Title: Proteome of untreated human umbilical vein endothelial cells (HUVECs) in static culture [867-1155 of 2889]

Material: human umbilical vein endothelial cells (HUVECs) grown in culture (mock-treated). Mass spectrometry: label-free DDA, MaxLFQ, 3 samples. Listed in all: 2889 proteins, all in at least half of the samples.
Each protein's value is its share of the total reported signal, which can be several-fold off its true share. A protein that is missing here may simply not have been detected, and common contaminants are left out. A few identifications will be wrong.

{"Symbol": "UTRN", "Amount (%)": 0.018, "Found in": "3/3"}
{"Symbol": "SNRPA1", "Amount (%)": 0.018, "Found in": "3/3"}
{"Symbol": "SRRT", "Amount (%)": 0.018, "Found in": "3/3"}
{"Symbol": "LSM7", "Amount (%)": 0.018, "Found in": "3/3"}
{"Symbol": "PPP2CA", "Amount (%)": 0.018, "Found in": "3/3"}
{"Symbol": "RHOC", "Amount (%)": 0.018, "Found in": "3/3"}
{"Symbol": "IPO9", "Amount (%)": 0.018, "Found in": "3/3"}
{"Symbol": "DNAJB1", "Amount (%)": 0.018, "Found in": "3/3"}
{"Symbol": "LSM4", "Amount (%)": 0.018, "Found in": "3/3"}
{"Symbol": "CARS1", "Amount (%)": 0.018, "Found in": "3/3"}
{"Symbol": "PRKAR2A", "Amount (%)": 0.018, "Found in": "3/3"}
{"Symbol": "CPNE3", "Amount (%)": 0.018, "Found in": "3/3"}
{"Symbol": "DYNLL1", "Amount (%)": 0.018, "Found in": "3/3"}
{"Symbol": "RAB2A", "Amount (%)": 0.018, "Found in": "3/3"}
{"Symbol": "SERPINB6", "Amount (%)": 0.018, "Found in": "3/3"}
{"Symbol": "MSH2", "Amount (%)": 0.018, "Found in": "3/3"}
{"Symbol": "ACOT9", "Amount (%)": 0.018, "Found in": "3/3"}
{"Symbol": "EIF3K", "Amount (%)": 0.018, "Found in": "3/3"}
{"Symbol": "SRSF9", "Amount (%)": 0.018, "Found in": "3/3"}
{"Symbol": "PDCD6", "Amount (%)": 0.018, "Found in": "3/3"}
{"Symbol": "UROD", "Amount (%)": 0.018, "Found in": "3/3"}
{"Symbol": "DPP9", "Amount (%)": 0.018, "Found in": "3/3"}
{"Symbol": "DAZAP1", "Amount (%)": 0.018, "Found in": "3/3"}
{"Symbol": "COPZ1", "Amount (%)": 0.018, "Found in": "3/3"}
{"Symbol": "MACF1", "Amount (%)": 0.018, "Found in": "3/3"}
{"Symbol": "UBQLN1", "Amount (%)": 0.018, "Found in": "3/3"}
{"Symbol": "SF1", "Amount (%)": 0.018, "Found in": "3/3"}
{"Symbol": "UBE2L3", "Amount (%)": 0.018, "Found in": "3/3"}
{"Symbol": "PSMB6", "Amount (%)": 0.018, "Found in": "3/3"}
{"Symbol": "GPX1", "Amount (%)": 0.018, "Found in": "3/3"}
{"Symbol": "VAPA", "Amount (%)": 0.018, "Found in": "3/3"}
{"Symbol": "AK1", "Amount (%)": 0.018, "Found in": "3/3"}
{"Symbol": "ECI1", "Amount (%)": 0.018, "Found in": "3/3"}
{"Symbol": "FLII", "Amount (%)": 0.018, "Found in": "3/3"}
{"Symbol": "PDAP1", "Amount (%)": 0.018, "Found in": "3/3"}
{"Symbol": "LARP1", "Amount (%)": 0.017, "Found in": "3/3"}
{"Symbol": "MOGS", "Amount (%)": 0.017, "Found in": "3/3"}
{"Symbol": "TFAM", "Amount (%)": 0.017, "Found in": "3/3"}
{"Symbol": "ATP6V1E1", "Amount (%)": 0.017, "Found in": "3/3"}
{"Symbol": "GSS", "Amount (%)": 0.017, "Found in": "3/3"}
{"Symbol": "MYO1B", "Amount (%)": 0.017, "Found in": "3/3"}
{"Symbol": "WBP2", "Amount (%)": 0.017, "Found in": "3/3"}
{"Symbol": "ATP1B3", "Amount (%)": 0.017, "Found in": "3/3"}
{"Symbol": "TCOF1", "Amount (%)": 0.017, "Found in": "3/3"}
{"Symbol": "CNPY2", "Amount (%)": 0.017, "Found in": "3/3"}
{"Symbol": "PXN", "Amount (%)": 0.017, "Found in": "3/3"}
{"Symbol": "SNRPF", "Amount (%)": 0.017, "Found in": "3/3"}
{"Symbol": "GLE1", "Amount (%)": 0.017, "Found in": "2/3"}
{"Symbol": "EIF4E", "Amount (%)": 0.017, "Found in": "3/3"}
{"Symbol": "CKAP5", "Amount (%)": 0.017, "Found in": "3/3"}
{"Symbol": "NNMT", "Amount (%)": 0.017, "Found in": "3/3"}
{"Symbol": "HSPA6/HSPA7", "Amount (%)": 0.017, "Found in": "2/3"}
{"Symbol": "MRPL12", "Amount (%)": 0.017, "Found in": "3/3"}
{"Symbol": "TCERG1", "Amount (%)": 0.017, "Found in": "3/3"}
{"Symbol": "TCEA1", "Amount (%)": 0.017, "Found in": "3/3"}
{"Symbol": "G3BP2", "Amount (%)": 0.017, "Found in": "3/3"}
{"Symbol": "NAPA", "Amount (%)": 0.017, "Found in": "3/3"}
{"Symbol": "PDE4DIP", "Amount (%)": 0.017, "Found in": "2/3"}
{"Symbol": "ARL3", "Amount (%)": 0.017, "Found in": "3/3"}
{"Symbol": "ATAD3A", "Amount (%)": 0.017, "Found in": "3/3"}
{"Symbol": "PTPN11", "Amount (%)": 0.017, "Found in": "3/3"}
{"Symbol": "ADK", "Amount (%)": 0.017, "Found in": "3/3"}
{"Symbol": "ATP5PD", "Amount (%)": 0.017, "Found in": "3/3"}
{"Symbol": "PDLIM1", "Amount (%)": 0.016, "Found in": "3/3"}
{"Symbol": "IARS2", "Amount (%)": 0.016, "Found in": "3/3"}
{"Symbol": "PMPCA", "Amount (%)": 0.016, "Found in": "3/3"}
{"Symbol": "CYRIB", "Amount (%)": 0.016, "Found in": "3/3"}
{"Symbol": "NUP133", "Amount (%)": 0.016, "Found in": "3/3"}
{"Symbol": "REXO2", "Amount (%)": 0.016, "Found in": "3/3"}
{"Symbol": "LMAN1", "Amount (%)": 0.016, "Found in": "3/3"}
{"Symbol": "MTHFD2", "Amount (%)": 0.016, "Found in": "3/3"}
{"Symbol": "PRKACA", "Amount (%)": 0.016, "Found in": "3/3"}
{"Symbol": "CTNNA1", "Amount (%)": 0.016, "Found in": "3/3"}
{"Symbol": "BCLAF1", "Amount (%)": 0.016, "Found in": "3/3"}
{"Symbol": "DECR1", "Amount (%)": 0.016, "Found in": "3/3"}
{"Symbol": "DBN1", "Amount (%)": 0.016, "Found in": "3/3"}
{"Symbol": "KPNA4", "Amount (%)": 0.016, "Found in": "3/3"}
{"Symbol": "NUP93", "Amount (%)": 0.016, "Found in": "3/3"}
{"Symbol": "SGTA", "Amount (%)": 0.016, "Found in": "3/3"}
{"Symbol": "DDX46", "Amount (%)": 0.016, "Found in": "3/3"}
{"Symbol": "NDUFS1", "Amount (%)": 0.016, "Found in": "3/3"}
{"Symbol": "CAVIN3", "Amount (%)": 0.016, "Found in": "3/3"}
{"Symbol": "RFC4", "Amount (%)": 0.016, "Found in": "3/3"}
{"Symbol": "ANXA3", "Amount (%)": 0.016, "Found in": "3/3"}
{"Symbol": "EIF2AK2", "Amount (%)": 0.016, "Found in": "3/3"}
{"Symbol": "PRPF40A", "Amount (%)": 0.016, "Found in": "3/3"}
{"Symbol": "CAPZA2", "Amount (%)": 0.016, "Found in": "3/3"}
{"Symbol": "TUBA4A", "Amount (%)": 0.016, "Found in": "3/3"}
{"Symbol": "PNN", "Amount (%)": 0.015, "Found in": "3/3"}
{"Symbol": "ANXA11", "Amount (%)": 0.015, "Found in": "3/3"}
{"Symbol": "BCCIP", "Amount (%)": 0.015, "Found in": "3/3"}
{"Symbol": "TMEM43", "Amount (%)": 0.015, "Found in": "3/3"}
{"Symbol": "SMC4", "Amount (%)": 0.015, "Found in": "3/3"}
{"Symbol": "PPME1", "Amount (%)": 0.015, "Found in": "3/3"}
{"Symbol": "AKR7A2", "Amount (%)": 0.015, "Found in": "3/3"}
{"Symbol": "PFDN6", "Amount (%)": 0.015, "Found in": "3/3"}
{"Symbol": "PFDN5", "Amount (%)": 0.015, "Found in": "3/3"}
{"Symbol": "NUCB2", "Amount (%)": 0.015, "Found in": "3/3"}
{"Symbol": "ABHD10", "Amount (%)": 0.015, "Found in": "3/3"}
{"Symbol": "RAB32", "Amount (%)": 0.015, "Found in": "3/3"}
{"Symbol": "M0QYT0", "Amount (%)": 0.015, "Found in": "3/3"}
{"Symbol": "ATP5IF1", "Amount (%)": 0.015, "Found in": "3/3"}
{"Symbol": "ARHGEF2", "Amount (%)": 0.015, "Found in": "3/3"}
{"Symbol": "COPS4", "Amount (%)": 0.015, "Found in": "3/3"}
{"Symbol": "EEF1E1", "Amount (%)": 0.015, "Found in": "3/3"}
{"Symbol": "ERAP1", "Amount (%)": 0.015, "Found in": "3/3"}
{"Symbol": "SAFB", "Amount (%)": 0.015, "Found in": "3/3"}
{"Symbol": "COPS2", "Amount (%)": 0.015, "Found in": "3/3"}
{"Symbol": "MTREX", "Amount (%)": 0.015, "Found in": "3/3"}
{"Symbol": "CYB5R3", "Amount (%)": 0.015, "Found in": "3/3"}
{"Symbol": "MSH6", "Amount (%)": 0.015, "Found in": "3/3"}
{"Symbol": "PDPR", "Amount (%)": 0.015, "Found in": "3/3"}
{"Symbol": "CUL1", "Amount (%)": 0.015, "Found in": "3/3"}
{"Symbol": "RAB5C", "Amount (%)": 0.015, "Found in": "3/3"}
{"Symbol": "HDAC2", "Amount (%)": 0.015, "Found in": "3/3"}
{"Symbol": "AIFM1", "Amount (%)": 0.015, "Found in": "3/3"}
{"Symbol": "CARHSP1", "Amount (%)": 0.015, "Found in": "3/3"}
{"Symbol": "ACSL4", "Amount (%)": 0.015, "Found in": "3/3"}
{"Symbol": "CHORDC1", "Amount (%)": 0.015, "Found in": "3/3"}
{"Symbol": "UBA3", "Amount (%)": 0.015, "Found in": "3/3"}
{"Symbol": "VPS29", "Amount (%)": 0.015, "Found in": "3/3"}
{"Symbol": "PRMT1", "Amount (%)": 0.015, "Found in": "3/3"}
{"Symbol": "GSN", "Amount (%)": 0.015, "Found in": "3/3"}
{"Symbol": "DDX18", "Amount (%)": 0.015, "Found in": "3/3"}
{"Symbol": "UFL1", "Amount (%)": 0.015, "Found in": "3/3"}
{"Symbol": "HBS1L", "Amount (%)": 0.015, "Found in": "3/3"}
{"Symbol": "XPO5", "Amount (%)": 0.015, "Found in": "3/3"}
{"Symbol": "ISOC2", "Amount (%)": 0.015, "Found in": "3/3"}
{"Symbol": "MTCH2", "Amount (%)": 0.015, "Found in": "3/3"}
{"Symbol": "PFDN4", "Amount (%)": 0.014, "Found in": "3/3"}
{"Symbol": "CELF1", "Amount (%)": 0.014, "Found in": "3/3"}
{"Symbol": "RO60", "Amount (%)": 0.014, "Found in": "3/3"}
{"Symbol": "DFFA", "Amount (%)": 0.014, "Found in": "3/3"}
{"Symbol": "ACBD3", "Amount (%)": 0.014, "Found in": "3/3"}
{"Symbol": "SNX3", "Amount (%)": 0.014, "Found in": "3/3"}
{"Symbol": "PGM1", "Amount (%)": 0.014, "Found in": "3/3"}
{"Symbol": "PSIP1", "Amount (%)": 0.014, "Found in": "3/3"}
{"Symbol": "NDUFAF2", "Amount (%)": 0.014, "Found in": "3/3"}
{"Symbol": "LUC7L2", "Amount (%)": 0.014, "Found in": "3/3"}
{"Symbol": "UQCRB", "Amount (%)": 0.014, "Found in": "3/3"}
{"Symbol": "UBE2K", "Amount (%)": 0.014, "Found in": "3/3"}
{"Symbol": "ACAD9", "Amount (%)": 0.014, "Found in": "3/3"}
{"Symbol": "SEC23B", "Amount (%)": 0.014, "Found in": "3/3"}
{"Symbol": "ESYT2", "Amount (%)": 0.014, "Found in": "3/3"}
{"Symbol": "SOD2", "Amount (%)": 0.014, "Found in": "3/3"}
{"Symbol": "RAB1A", "Amount (%)": 0.014, "Found in": "3/3"}
{"Symbol": "MTDH", "Amount (%)": 0.014, "Found in": "3/3"}
{"Symbol": "NUDCD1", "Amount (%)": 0.014, "Found in": "3/3"}
{"Symbol": "VDAC3", "Amount (%)": 0.014, "Found in": "3/3"}
{"Symbol": "MME", "Amount (%)": 0.014, "Found in": "3/3"}
{"Symbol": "LRRC47", "Amount (%)": 0.014, "Found in": "3/3"}
{"Symbol": "NAE1", "Amount (%)": 0.014, "Found in": "3/3"}
{"Symbol": "LSM8", "Amount (%)": 0.014, "Found in": "3/3"}
{"Symbol": "FUBP3", "Amount (%)": 0.014, "Found in": "3/3"}
{"Symbol": "ARPC5", "Amount (%)": 0.014, "Found in": "3/3"}
{"Symbol": "PPP1R7", "Amount (%)": 0.014, "Found in": "3/3"}
{"Symbol": "PRRC1", "Amount (%)": 0.014, "Found in": "3/3"}
{"Symbol": "TOP2A", "Amount (%)": 0.014, "Found in": "3/3"}
{"Symbol": "SNRPG/SNRPGP15", "Amount (%)": 0.014, "Found in": "3/3"}
{"Symbol": "ANPEP", "Amount (%)": 0.014, "Found in": "3/3"}
{"Symbol": "GSTK1", "Amount (%)": 0.014, "Found in": "3/3"}
{"Symbol": "RAB3GAP2", "Amount (%)": 0.014, "Found in": "3/3"}
{"Symbol": "TMX1", "Amount (%)": 0.014, "Found in": "3/3"}
{"Symbol": "SHMT1", "Amount (%)": 0.014, "Found in": "3/3"}
{"Symbol": "PNPT1", "Amount (%)": 0.014, "Found in": "3/3"}
{"Symbol": "OXSR1", "Amount (%)": 0.014, "Found in": "3/3"}
{"Symbol": "CSNK2B", "Amount (%)": 0.013, "Found in": "3/3"}
{"Symbol": "DHCR24", "Amount (%)": 0.013, "Found in": "3/3"}
{"Symbol": "SEC63", "Amount (%)": 0.013, "Found in": "3/3"}
{"Symbol": "EIF3J", "Amount (%)": 0.013, "Found in": "3/3"}
{"Symbol": "CFL2", "Amount (%)": 0.013, "Found in": "3/3"}
{"Symbol": "ADI1", "Amount (%)": 0.013, "Found in": "3/3"}
{"Symbol": "RDH11", "Amount (%)": 0.013, "Found in": "3/3"}
{"Symbol": "UBE2Z", "Amount (%)": 0.013, "Found in": "3/3"}
{"Symbol": "AP2A1", "Amount (%)": 0.013, "Found in": "3/3"}
{"Symbol": "GNA11", "Amount (%)": 0.013, "Found in": "3/3"}
{"Symbol": "PSMD4", "Amount (%)": 0.013, "Found in": "3/3"}
{"Symbol": "THOP1", "Amount (%)": 0.013, "Found in": "3/3"}
{"Symbol": "EPHX1", "Amount (%)": 0.013, "Found in": "3/3"}
{"Symbol": "ME2", "Amount (%)": 0.013, "Found in": "3/3"}
{"Symbol": "SART3", "Amount (%)": 0.013, "Found in": "3/3"}
{"Symbol": "SMARCA5", "Amount (%)": 0.013, "Found in": "3/3"}
{"Symbol": "DYNC1LI1", "Amount (%)": 0.013, "Found in": "3/3"}
{"Symbol": "TUBA1C", "Amount (%)": 0.013, "Found in": "3/3"}
{"Symbol": "SRPRB", "Amount (%)": 0.013, "Found in": "3/3"}
{"Symbol": "MYBBP1A", "Amount (%)": 0.013, "Found in": "3/3"}
{"Symbol": "FAM50A", "Amount (%)": 0.013, "Found in": "3/3"}
{"Symbol": "MTA2", "Amount (%)": 0.013, "Found in": "3/3"}
{"Symbol": "DKC1", "Amount (%)": 0.013, "Found in": "3/3"}
{"Symbol": "S100A13", "Amount (%)": 0.013, "Found in": "3/3"}
{"Symbol": "PRPF31", "Amount (%)": 0.013, "Found in": "3/3"}
{"Symbol": "CHMP4B", "Amount (%)": 0.013, "Found in": "3/3"}
{"Symbol": "UBXN1", "Amount (%)": 0.013, "Found in": "3/3"}
{"Symbol": "NPLOC4", "Amount (%)": 0.013, "Found in": "3/3"}
{"Symbol": "PTMA", "Amount (%)": 0.013, "Found in": "2/3"}
{"Symbol": "DDX27", "Amount (%)": 0.013, "Found in": "3/3"}
{"Symbol": "COX6B1", "Amount (%)": 0.013, "Found in": "3/3"}
{"Symbol": "SUMO1", "Amount (%)": 0.013, "Found in": "3/3"}
{"Symbol": "IDH2", "Amount (%)": 0.013, "Found in": "3/3"}
{"Symbol": "BRIX1", "Amount (%)": 0.013, "Found in": "3/3"}
{"Symbol": "EMD", "Amount (%)": 0.013, "Found in": "3/3"}
{"Symbol": "PITRM1", "Amount (%)": 0.013, "Found in": "3/3"}
{"Symbol": "ARL1", "Amount (%)": 0.013, "Found in": "3/3"}
{"Symbol": "TIMM50", "Amount (%)": 0.013, "Found in": "3/3"}
{"Symbol": "RCC1", "Amount (%)": 0.013, "Found in": "3/3"}
{"Symbol": "IDI1", "Amount (%)": 0.013, "Found in": "3/3"}
{"Symbol": "LRRFIP1", "Amount (%)": 0.013, "Found in": "3/3"}
{"Symbol": "ARPC1B", "Amount (%)": 0.013, "Found in": "3/3"}
{"Symbol": "CCDC47", "Amount (%)": 0.013, "Found in": "3/3"}
{"Symbol": "CRTAP", "Amount (%)": 0.013, "Found in": "3/3"}
{"Symbol": "DYNLRB1/DYNLRB2", "Amount (%)": 0.013, "Found in": "3/3"}
{"Symbol": "NAA10", "Amount (%)": 0.013, "Found in": "3/3"}
{"Symbol": "EPHA2", "Amount (%)": 0.013, "Found in": "3/3"}
{"Symbol": "DIABLO", "Amount (%)": 0.013, "Found in": "3/3"}
{"Symbol": "SF3B4", "Amount (%)": 0.013, "Found in": "3/3"}
{"Symbol": "DNAJC9", "Amount (%)": 0.013, "Found in": "3/3"}
{"Symbol": "LUC7L3", "Amount (%)": 0.013, "Found in": "3/3"}
{"Symbol": "ACOT1", "Amount (%)": 0.012, "Found in": "3/3"}
{"Symbol": "RAVER1", "Amount (%)": 0.012, "Found in": "3/3"}
{"Symbol": "HIBADH", "Amount (%)": 0.012, "Found in": "3/3"}
{"Symbol": "HNRNPH2", "Amount (%)": 0.012, "Found in": "3/3"}
{"Symbol": "CUL4B", "Amount (%)": 0.012, "Found in": "3/3"}
{"Symbol": "CHCHD3", "Amount (%)": 0.012, "Found in": "3/3"}
{"Symbol": "CKB", "Amount (%)": 0.012, "Found in": "3/3"}
{"Symbol": "FAM120A", "Amount (%)": 0.012, "Found in": "3/3"}
{"Symbol": "EBNA1BP2", "Amount (%)": 0.012, "Found in": "3/3"}
{"Symbol": "STAT2", "Amount (%)": 0.012, "Found in": "3/3"}
{"Symbol": "VPS4A", "Amount (%)": 0.012, "Found in": "3/3"}
{"Symbol": "CLTB", "Amount (%)": 0.012, "Found in": "3/3"}
{"Symbol": "GOLGA4", "Amount (%)": 0.012, "Found in": "3/3"}
{"Symbol": "DDX39A", "Amount (%)": 0.012, "Found in": "3/3"}
{"Symbol": "GNL3", "Amount (%)": 0.012, "Found in": "3/3"}
{"Symbol": "SLIRP", "Amount (%)": 0.012, "Found in": "3/3"}
{"Symbol": "PICALM", "Amount (%)": 0.012, "Found in": "3/3"}
{"Symbol": "UQCRFS1/UQCRFS1P1", "Amount (%)": 0.012, "Found in": "3/3"}
{"Symbol": "MGST1", "Amount (%)": 0.012, "Found in": "3/3"}
{"Symbol": "ACO1", "Amount (%)": 0.012, "Found in": "3/3"}
{"Symbol": "SERPINB1", "Amount (%)": 0.012, "Found in": "3/3"}
{"Symbol": "SCRN1", "Amount (%)": 0.012, "Found in": "3/3"}
{"Symbol": "EWSR1", "Amount (%)": 0.012, "Found in": "3/3"}
{"Symbol": "MTAP", "Amount (%)": 0.012, "Found in": "3/3"}
{"Symbol": "APEH", "Amount (%)": 0.012, "Found in": "3/3"}
{"Symbol": "STT3A", "Amount (%)": 0.012, "Found in": "3/3"}
{"Symbol": "RPRD1B", "Amount (%)": 0.012, "Found in": "3/3"}
{"Symbol": "DLAT", "Amount (%)": 0.012, "Found in": "3/3"}
{"Symbol": "LAMP1", "Amount (%)": 0.012, "Found in": "3/3"}
{"Symbol": "PFKL", "Amount (%)": 0.012, "Found in": "3/3"}
{"Symbol": "JPT1", "Amount (%)": 0.012, "Found in": "3/3"}
{"Symbol": "GBA1", "Amount (%)": 0.012, "Found in": "3/3"}
{"Symbol": "S100A16", "Amount (%)": 0.012, "Found in": "3/3"}
{"Symbol": "FERMT2", "Amount (%)": 0.012, "Found in": "3/3"}
{"Symbol": "ACP1", "Amount (%)": 0.012, "Found in": "3/3"}
{"Symbol": "HCFC1", "Amount (%)": 0.012, "Found in": "3/3"}
{"Symbol": "STAU1", "Amount (%)": 0.012, "Found in": "3/3"}
{"Symbol": "ACSL1", "Amount (%)": 0.012, "Found in": "3/3"}
{"Symbol": "BTF3L4", "Amount (%)": 0.012, "Found in": "3/3"}
{"Symbol": "PPP1R12A", "Amount (%)": 0.012, "Found in": "3/3"}
{"Symbol": "WDR12", "Amount (%)": 0.012, "Found in": "3/3"}
{"Symbol": "IPO4", "Amount (%)": 0.012, "Found in": "3/3"}
{"Symbol": "DPYSL3", "Amount (%)": 0.012, "Found in": "3/3"}
{"Symbol": "CRK", "Amount (%)": 0.012, "Found in": "3/3"}
{"Symbol": "U2SURP", "Amount (%)": 0.012, "Found in": "3/3"}
{"Symbol": "JPT2", "Amount (%)": 0.012, "Found in": "3/3"}
{"Symbol": "NAXE", "Amount (%)": 0.012, "Found in": "3/3"}
{"Symbol": "TXNDC12", "Amount (%)": 0.012, "Found in": "3/3"}
{"Symbol": "TRMT10C", "Amount (%)": 0.012, "Found in": "3/3"}
{"Symbol": "EIF1AX/EIF1AY", "Amount (%)": 0.012, "Found in": "3/3"}
{"Symbol": "MRTO4", "Amount (%)": 0.012, "Found in": "3/3"}
{"Symbol": "MBNL1", "Amount (%)": 0.012, "Found in": "3/3"}
{"Symbol": "NMT1", "Amount (%)": 0.011, "Found in": "3/3"}
{"Symbol": "SPAG9", "Amount (%)": 0.011, "Found in": "3/3"}
{"Symbol": "ACAP2", "Amount (%)": 0.011, "Found in": "3/3"}
{"Symbol": "CPSF6", "Amount (%)": 0.011, "Found in": "3/3"}
{"Symbol": "A0A1W2PNV4", "Amount (%)": 0.011, "Found in": "3/3"}
{"Symbol": "PRPSAP2", "Amount (%)": 0.011, "Found in": "3/3"}
{"Symbol": "SH3GL1", "Amount (%)": 0.011, "Found in": "3/3"}
{"Symbol": "LSM6", "Amount (%)": 0.011, "Found in": "3/3"}
{"Symbol": "GTF2I", "Amount (%)": 0.011, "Found in": "3/3"}
{"Symbol": "RPA3", "Amount (%)": 0.011, "Found in": "3/3"}
{"Symbol": "ATXN2L", "Amount (%)": 0.011, "Found in": "3/3"}
{"Symbol": "SSR1", "Amount (%)": 0.011, "Found in": "3/3"}
{"Symbol": "ATP5PB", "Amount (%)": 0.011, "Found in": "3/3"}
{"Symbol": "CUL3", "Amount (%)": 0.011, "Found in": "3/3"}
{"Symbol": "PSMB8", "Amount (%)": 0.011, "Found in": "3/3"}
{"Symbol": "PPID", "Amount (%)": 0.011, "Found in": "3/3"}
{"Symbol": "HNRNPUL1", "Amount (%)": 0.011, "Found in": "3/3"}
{"Symbol": "RAD50", "Amount (%)": 0.011, "Found in": "3/3"}
{"Symbol": "NDUFS3", "Amount (%)": 0.011, "Found in": "3/3"}
{"Symbol": "ENSA", "Amount (%)": 0.011, "Found in": "3/3"}